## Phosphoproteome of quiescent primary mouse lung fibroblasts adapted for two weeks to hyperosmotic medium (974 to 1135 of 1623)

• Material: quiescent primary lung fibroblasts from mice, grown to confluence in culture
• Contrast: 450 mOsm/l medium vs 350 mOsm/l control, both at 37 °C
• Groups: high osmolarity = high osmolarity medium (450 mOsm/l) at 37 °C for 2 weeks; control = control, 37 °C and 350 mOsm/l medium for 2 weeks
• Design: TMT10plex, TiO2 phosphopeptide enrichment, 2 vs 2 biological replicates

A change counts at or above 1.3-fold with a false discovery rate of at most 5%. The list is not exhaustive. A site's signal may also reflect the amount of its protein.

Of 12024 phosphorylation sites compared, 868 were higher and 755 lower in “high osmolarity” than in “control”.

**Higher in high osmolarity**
• Aldehyde dehydrogenase 1A1 (Aldh1a1 T267) [P24549] | 1.5x, 2/2 agree, q=0.02
• Mutated in colorectal cancers (Mcc S179) [G3UW40] | 1.5x, 2/2 agree, q=0.02
• Nischarin (Nisch S669) [Q80TM9] | 1.5x, 2/2 agree, q=0.02
• Phosphatidate cytidylyltransferase 2 (Cds2 S32) [Q99L43] | 1.5x, 2/2 agree, q=0.02
• Autophagy-related protein 2 homolog B (Atg2b S496) [Q80XK6] | 1.5x, 2/2 agree, q=0.03
• BLOC-1-related complex subunit 6 (Borcs6 S173) [Q9D6W8] | 1.5x, 2/2 agree, q=0.03
• Transcription cofactor vestigial-like protein 4 (Vgll4 S58) [Q80V24] | 1.5x, 2/2 agree, q=0.02
• Caveolae-associated protein 2 (Cavin2 T368) [Q63918] | 1.5x, 2/2 agree, q=0.03
• Microtubule-associated protein 1A (Map1a S899) [Q9QYR6] | 1.5x, 2/2 agree, q=0.03
• Protein FAM84A (Fam84a S67) [A0A0R4J012] | 1.5x, 2/2 agree, q=0.05
• LIM domain and actin-binding protein 1 (Lima1 S225) [Q9ERG0] | 1.5x, 2/2 agree, q=0.05
• 182 kDa tankyrase-1-binding protein (Tnks1bp1 S887) [P58871] | 1.5x, 2/2 agree, q=0.02
• Serine/arginine repetitive matrix protein 2 (Srrm2 S984) [Q8BTI8] | 1.5x, 2/2 agree, q=0.03
• C-Jun-amino-terminal kinase-interacting protein 4 (Spag9 S203) [Q58A65] | 1.5x, 2/2 agree, q=0.04
• Bcl-2-like protein 13 (Bcl2l13 S343) [P59017] | 1.5x, 2/2 agree, q=0.02
• Splicing factor, arginine/serine-rich 19 (Scaf1 S240) [Q5U4C3] | 1.5x, 2/2 agree, q=0.03
• Presenilin (Psen2 S52) [Q61144] | 1.5x, 2/2 agree, q=0.02
• Cordon-bleu protein-like 1 (Cobll1 S551) [Q3UMF0] | 1.5x, 2/2 agree, q=0.02
• Calcineurin B homologous protein 1 (Chp1 S37) [P61022] | 1.5x, 2/2 agree, q=0.03
• Folliculin (Flcn S62) [Q8QZS3] | 1.5x, 2/2 agree, q=0.03
• Tight junction protein ZO-2 (Tjp2 S968) [Q9Z0U1] | 1.5x, 2/2 agree, q=0.02
• Uveal autoantigen with coiled-coil domains and ankyrin repeats (Uaca S290) [Q8CGB3] | 1.5x, 2/2 agree, q=0.05
• Poly(ADP-ribose) glycohydrolase (Parg S311) [O88622] | 1.5x, 2/2 agree, q=0.02
• Na(+)/H(+) exchange regulatory cofactor NHE-RF1 (Nherf1 S286) [P70441] | 1.5x, 2/2 agree, q=0.02
• Lethal(2) giant larvae protein homolog 1 (Llgl1 S986) [Q80Y17] | 1.5x, 2/2 agree, q=0.03
• Serine/threonine-protein kinase WNK1 (Wnk1 S2006) [P83741] | 1.5x, 2/2 agree, q=0.02
• Fos-related antigen 2 (Fosl2 S200) [P47930] | 1.5x, 2/2 agree, q=0.02
• Rho guanine nucleotide exchange factor 7 (Arhgef7 S776) [Q9ES28] | 1.5x, 2/2 agree, q=0.03
• Splicing factor 3B subunit 1 (Sf3b1 T142) [Q99NB9] | 1.5x, 2/2 agree, q=0.03
• Solute carrier family 2, facilitated glucose transporter member 1 (Slc2a1 T478) [P17809] | 1.5x, 2/2 agree, q=0.02
• NCK-interacting protein with SH3 domain (Nckipsd T174) [Q9ESJ4] | 1.5x, 2/2 agree, q=0.04
• Phosphatidylinositol 4-kinase beta (Pi4kb S511) [Q8BKC8] | 1.5x, 2/2 agree, q=0.02
• Mitogen-activated protein kinase kinase kinase 2 (Map3k2 S239) [Q61083] | 1.5x, 2/2 agree, q=0.02
• KICSTOR complex protein SZT2 (Szt2 S1641) [A2A9C3] | 1.5x, 2/2 agree, q=0.03
• Centrosomal protein of 170 kDa (Cep170 S447) [Q6A065] | 1.5x, 2/2 agree, q=0.02
• Probable E3 ubiquitin-protein ligase IRF2BPL (Irf2bpl S618) [Q8K3X4] | 1.5x, 2/2 agree, q=0.02
• Rho GTPase-activating protein 7 (Dlc1 S86) [Q9R0Z9] | 1.5x, 2/2 agree, q=0.03
• RNA-binding protein Raly (Raly S270) [Q64012] | 1.5x, 2/2 agree, q=0.03
• Pleckstrin homology domain-containing family O member 2 (Plekho2 S395) [Q8K124] | 1.5x, 2/2 agree, q=0.02
• GTP cyclohydrolase 1 (Gch1 S51) [Q05915] | 1.5x, 2/2 agree, q=0.02
• Ubiquitin carboxyl-terminal hydrolase (Usp8 S680) [Q80U87] | 1.5x, 2/2 agree, q=0.04
• Fermitin family homolog 2 (Fermt2 S159) [Q8CIB5] | 1.5x, 2/2 agree, q=0.02
• RNA-binding protein with serine-rich domain 1 (Rnps1 S155 and/or S157) [Q99M28] | 1.5x, 2/2 agree, q=0.03
• Centrosome-associated protein 350 (Cep350 S1200) [E9Q309] | 1.5x, 2/2 agree, q=0.04
• Ubiquitin-like modifier-activating enzyme 1 (Uba1 S810) [Q02053] | 1.5x, 2/2 agree, q=0.02
• Trinucleotide repeat-containing gene 18 protein (Tnrc18 T2077) [Q80WC3] | 1.5x, 2/2 agree, q=0.04
• Macrophage colony-stimulating factor 1 (Csf1 S531) [P07141] | 1.5x, 2/2 agree, q=0.05
• RNA demethylase ALKBH5 (Alkbh5 S253) [Q3TSG4] | 1.5x, 2/2 agree, q=0.04
• StAR-related lipid transfer protein 13 (Stard13 S411) [Q923Q2] | 1.5x, 2/2 agree, q=0.02
• RNA polymerase II elongation factor ELL2 (Ell2 S501) [Q3UKU1] | 1.5x, 2/2 agree, q=0.02
• Battenin (Cln3 S21) [Q61124] | 1.5x, 2/2 agree, q=0.04
• ATPase family AAA domain-containing protein 2 (Atad2 S406) [Q8CDM1] | 1.5x, 2/2 agree, q=0.03
• Junction plakoglobin (Jup S665) [Q02257] | 1.5x, 2/2 agree, q=0.02
• Transforming acidic coiled-coil-containing protein 1 (Tacc1 S401) [Q6Y685] | 1.4x, 2/2 agree, q=0.02
• Centrosomal protein of 170 kDa (Cep170 S1123) [Q6A065] | 1.4x, 2/2 agree, q=0.04
• Mesoderm induction early response protein 3 (Mier3 S165) [Q3UHF3] | 1.4x, 2/2 agree, q=0.03
• Serine/threonine-protein kinase B-raf (Braf S402) [P28028] | 1.4x, 2/2 agree, q=0.05
• Tight junction protein ZO-2 (Tjp2 Y408) [Q9Z0U1] | 1.4x, 2/2 agree, q=0.02
• Insulin receptor substrate 2 (Irs2 S1089) [P81122] | 1.4x, 2/2 agree, q=0.02
• Serine/threonine-protein kinase SIK1 (Sik1 S577) [Q60670] | 1.4x, 2/2 agree, q=0.04
• Transcription factor HIVEP2 (Hivep2 S1077) [Q3UHF7] | 1.4x, 2/2 agree, q=0.03
• BMP-2-inducible protein kinase (Bmp2k S1087) [Q91Z96] | 1.4x, 2/2 agree, q=0.03
• Supervillin (Svil S960) [Q8K4L3] | 1.4x, 2/2 agree, q=0.02
• Brain acid soluble protein 1 (Basp1 S92) [Q91XV3] | 1.4x, 2/2 agree, q=0.05
• ATPase MORC2A (Morc2a S741) [Q69ZX6] | 1.4x, 2/2 agree, q=0.04
• MAP/microtubule affinity-regulating kinase 4 (Mark4 S423) [Q8CIP4] | 1.4x, 2/2 agree, q=0.05
• Synergin gamma (Synrg S1067) [Q5SV85] | 1.4x, 2/2 agree, q=0.02
• Phosphatase and actin regulator 4 (Phactr4 S557) [Q501J7] | 1.4x, 2/2 agree, q=0.02
• Cyclin-dependent kinase 17 (Cdk17 S92) [Q8K0D0] | 1.4x, 2/2 agree, q=0.04
• RNA polymerase II elongation factor ELL2 (Ell2 S315) [Q3UKU1] | 1.4x, 2/2 agree, q=0.02
• Phosphoglycerate mutase 1 (Pgam1 Y92) [Q9DBJ1] | 1.4x, 2/2 agree, q=0.02
• BTB/POZ domain-containing protein KCTD5 (Kctd5 S29) [Q8VC57] | 1.4x, 2/2 agree, q=0.04
• La-related protein 7 (Larp7 T251) [Q05CL8] | 1.4x, 2/2 agree, q=0.03
• Centrosomal protein of 170 kDa (Cep170 S1008) [Q6A065] | 1.4x, 2/2 agree, q=0.02
• WD repeat-containing protein 20 (Wdr20 S432) [Q9D5R2] | 1.4x, 2/2 agree, q=0.02
• Proline-rich AKT1 substrate 1 (Akt1s1 S184) [Q9D1F4] | 1.4x, 2/2 agree, q=0.02
• Protocadherin 7 (Pcdh7 S1185) [A0A0A6YY83] | 1.4x, 2/2 agree, q=0.02
• SH3 and PX domain-containing protein 2A (Sh3pxd2a S812) [O89032] | 1.4x, 2/2 agree, q=0.02
• UV radiation resistance-associated protein (Uvrag S549) [Q8K245] | 1.4x, 2/2 agree, q=0.03
• Segment polarity protein dishevelled homolog DVL-2 (Dvl2 S620) [Q60838] | 1.4x, 2/2 agree, q=0.04
• Microtubule-associated protein 1A (Map1a S2082) [Q9QYR6] | 1.4x, 2/2 agree, q=0.04

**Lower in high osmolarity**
• Ankyrin-2 (Ank2 S3781) [Q8C8R3] | 1.5x, 2/2 agree, q=0.03
• Protein Shroom3 (Shroom3 T909) [Q9QXN0] | 1.5x, 2/2 agree, q=0.02
• BMS1 homolog, ribosome assembly protein (Yeast) (Bms1 S805) [Q6PGF5] | 1.5x, 2/2 agree, q=0.03
• Transgelin-2 (Tagln2 S163) [Q9WVA4] | 1.5x, 2/2 agree, q=0.03
• PHD finger protein 10 (Phf10 S296 and/or S300) [Q9D8M7] | 1.5x, 2/2 agree, q=0.02
• Protein PRRC2A (Prrc2a S1002) [Q7TSC1] | 1.5x, 2/2 agree, q=0.02
• Nucleosome assembly protein 1-like 1 (Nap1l1 T62) [P28656] | 1.5x, 2/2 agree, q=0.02
• La-related protein 1 (Larp1 T503) [Q6ZQ58] | 1.5x, 2/2 agree, q=0.02
• Serine/arginine-rich splicing factor 6 (Srsf6 S122) [Q3TWW8] | 1.5x, 2/2 agree, q=0.03
• Deoxynucleotidyltransferase terminal-interacting protein 2 (Dnttip2 S476) [Q8R2M2] | 1.5x, 2/2 agree, q=0.03
• Uncharacterized protein C1orf198 homolog (Q8C3W1 S278) | 1.5x, 2/2 agree, q=0.04
• Teashirt homolog 3 (Tshz3 T642 and/or S644) [Q8CGV9] | 1.5x, 2/2 agree, q=0.04
• DNA topoisomerase 2-alpha (Top2a S1388) [Q01320] | 1.5x, 2/2 agree, q=0.03
• Myb-binding protein 1A (Mybbp1a S6) [Q7TPV4] | 1.5x, 2/2 agree, q=0.04
• Proline-rich protein 12 (Prr12 S859) [E9PYL2] | 1.5x, 2/2 agree, q=0.04
• Hypermethylated in cancer 1 protein (Hic1 S248) [Q9R1Y5] | 1.5x, 2/2 agree, q=0.03
• Remodeling and spacing factor 1 (Rsf1 S228) [E9PWW9] | 1.5x, 2/2 agree, q=0.03
• Protein PML (Pml T513) [Q60953] | 1.5x, 2/2 agree, q=0.05
• Dedicator of cytokinesis protein 8 (Dock8 S905) [Q8C147] | 1.5x, 2/2 agree, q=0.03
• Smad nuclear-interacting protein 1 (Snip1 S18) [Q8BIZ6] | 1.5x, 2/2 agree, q=0.02
• Glyceraldehyde-3-phosphate dehydrogenase (GAPDH T235) [D2KHZ9] | 1.5x, 2/2 agree, q=0.04
• Thyroid hormone receptor-associated protein 3 (Thrap3 S379) [Q569Z6] | 1.5x, 2/2 agree, q=0.03
• Tensin-1 (Tns1 S1070 and/or S1075) [E9Q0S6] | 1.5x, 2/2 agree, q=0.04
• Formin-1 (Fmn1 S797) [Q05860] | 1.5x, 2/2 agree, q=0.04
• Translation initiation factor eIF2B subunit delta (Eif2b4 S21) [Q61749] | 1.5x, 2/2 agree, q=0.03
• Protein HID1 (Hid1 S593) [Q8R1F6] | 1.5x, 2/2 agree, q=0.02
• Serine/threonine-protein kinase 10 (Stk10 T950) [O55098] | 1.4x, 2/2 agree, q=0.02
• Bromodomain and WD repeat-containing protein 1 (Brwd1 S1682) [Q921C3] | 1.4x, 2/2 agree, q=0.02
• DnaJ homolog subfamily A member 3, mitochondrial (Dnaja3 S398) [Q99M87] | 1.4x, 2/2 agree, q=0.02
• Lysine-specific demethylase 5C (Kdm5c S301) [P41230] | 1.4x, 2/2 agree, q=0.04
• Eukaryotic translation initiation factor 4B (Eif4b S312) [Q8BGD9] | 1.4x, 2/2 agree, q=0.05
• Lysine-rich nucleolar protein 1 (Knop1 S312) [Q9Z2Q2] | 1.4x, 2/2 agree, q=0.02
• Microtubule-associated protein 4 (Map4 S345) [P27546] | 1.4x, 2/2 agree, q=0.02
• Ankyrin repeat domain-containing protein 17 (Ankrd17 S1695) [Q99NH0] | 1.4x, 2/2 agree, q=0.02
• Signal-induced proliferation-associated 1-like protein 1 (Sipa1l1 S162) [Q8C0T5] | 1.4x, 2/2 agree, q=0.03
• ATP-dependent DNA helicase Q5 (Recql5 T771) [Q8VID5] | 1.4x, 2/2 agree, q=0.05
• Protein LYRIC (Mtdh T456) [Q80WJ7] | 1.4x, 2/2 agree, q=0.05
• Heterogeneous nuclear ribonucleoproteins A2/B1 (Hnrnpa2b1 S102) [O88569] | 1.4x, 2/2 agree, q=0.05
• Unconventional myosin-Ic (Myo1c S891) [Q9WTI7] | 1.4x, 2/2 agree, q=0.04
• Tumor protein D53 (Tpd52l1 S149) [O54818] | 1.4x, 2/2 agree, q=0.04
• Heterogeneous nuclear ribonucleoprotein L-like (Hnrnpll S8) [Q921F4] | 1.4x, 2/2 agree, q=0.03
• Centrosomal protein of 170 kDa protein B (Cep170b S534) [Q80U49] | 1.4x, 2/2 agree, q=0.03
• Glutamate--cysteine ligase regulatory subunit (Gclm S59) [O09172] | 1.4x, 2/2 agree, q=0.02
• Inverted formin-2 (Inf2 S1174) [Q0GNC1] | 1.4x, 2/2 agree, q=0.02
• Proline-serine-threonine phosphatase-interacting protein 1 (Pstpip1 S312 and/or S318) [P97814] | 1.4x, 2/2 agree, q=0.04
• Oxygen-dependent coproporphyrinogen-III oxidase, mitochondrial (Cpox S101) [P36552] | 1.4x, 2/2 agree, q=0.02
• Pyridoxal-dependent decarboxylase domain-containing protein 1 (Pdxdc1 S387) [Q99K01] | 1.4x, 2/2 agree, q=0.05
• BAI1-associated protein 3 (Baiap3 Y284) [Q80TT2] | 1.4x, 2/2 agree, q=0.03
• CD44 antigen (Cd44 S742) [P15379] | 1.4x, 2/2 agree, q=0.02
• Filamin-A (Flna S2180) [Q8BTM8] | 1.4x, 2/2 agree, q=0.02
• RNA binding motif protein, X-linked-like-1 (Rbmxl1 S88) [Q91VM5] | 1.4x, 2/2 agree, q=0.03
• Microtubule-associated protein 4 (Map4 S519) [P27546] | 1.4x, 2/2 agree, q=0.03
• Protein SPT2 homolog (Spty2d1 S596) [Q68FG3] | 1.4x, 2/2 agree, q=0.04
• Delta-aminolevulinic acid dehydratase (Alad S215) [P10518] | 1.4x, 2/2 agree, q=0.04
• Nascent polypeptide-associated complex subunit alpha, muscle-specific form (Naca S1285) [P70670] | 1.4x, 2/2 agree, q=0.04
• Tensin-1 (Tns1 S1535) [E9Q0S6] | 1.4x, 2/2 agree, q=0.04
• ESF1 homolog (Esf1 S651) [Q3V1V3] | 1.4x, 2/2 agree, q=0.02
• Junction-mediating and -regulatory protein (Jmy S108) [Q9QXM1] | 1.4x, 2/2 agree, q=0.03
• Probable ATP-dependent RNA helicase DDX10 (Ddx10 S549) [Q80Y44] | 1.4x, 2/2 agree, q=0.02
• Tumor necrosis factor alpha-induced protein 3 (Tnfaip3 S571) [Q60769] | 1.4x, 2/2 agree, q=0.03
• Caspase-8 (Casp8 S213) [O89110] | 1.4x, 2/2 agree, q=0.02
• Mitochondrial import inner membrane translocase subunit TIM16 (Pam16 S69) [Q9CQV1] | 1.4x, 2/2 agree, q=0.05
• Protein eva-1 homolog B (Eva1b T86) [Q8K2Y3] | 1.4x, 2/2 agree, q=0.03
• Nucleolar protein 8 (Nol8 S870 and/or S872) [Q3UHX0] | 1.4x, 2/2 agree, q=0.04
• E3 ubiquitin-protein ligase BRE1A (Rnf20 S136) [Q5DTM8] | 1.4x, 2/2 agree, q=0.04
• Nestin (Nes S623) [Q6P5H2] | 1.4x, 2/2 agree, q=0.02
• Moesin (Msn S576) [P26041] | 1.4x, 2/2 agree, q=0.02
• Microtubule-associated protein 4 (Map4 S475) [P27546] | 1.4x, 2/2 agree, q=0.04
• Myosin light polypeptide 6 (Myl6 S135) [Q60605] | 1.4x, 2/2 agree, q=0.04
• PyhinA (pyhinA S34) [A0A1Z3MHY2] | 1.4x, 2/2 agree, q=0.05
• Nucleophosmin (Npm1 S125) [Q61937] | 1.4x, 2/2 agree, q=0.03
• Involucrin (Ivl S283) [P48997] | 1.4x, 2/2 agree, q=0.04
• Nucleolar protein 8 (Nol8 S716) [Q3UHX0] | 1.4x, 2/2 agree, q=0.05
• Nuclear ubiquitous casein and cyclin-dependent kinase substrate 1 (Nucks1 S144) [Q80XU3] | 1.4x, 2/2 agree, q=0.02
• Microtubule-associated protein 1B (Map1b S1204) [P14873] | 1.4x, 2/2 agree, q=0.02
• Sorbin and SH3 domain-containing protein 1 (Sorbs1 S96) [Q62417] | 1.4x, 2/2 agree, q=0.05
• Serine/threonine-protein phosphatase 6 regulatory subunit 2 (Ppp6r2 S746 and/or S760) [Q8R3Q2] | 1.4x, 2/2 agree, q=0.03
• TP53-binding protein 1 (Tp53bp1 S1675) [P70399] | 1.4x, 2/2 agree, q=0.03
• Ubiquitin carboxyl-terminal hydrolase (Usp14 S393) [Q9JMA1] | 1.4x, 2/2 agree, q=0.03
• Lysine-specific demethylase 7A (Kdm7a S634) [Q3UWM4] | 1.4x, 2/2 agree, q=0.02
• CLK4-associating serine/arginine rich protein (Clasrp S541) [Q8CFC7] | 1.4x, 2/2 agree, q=0.03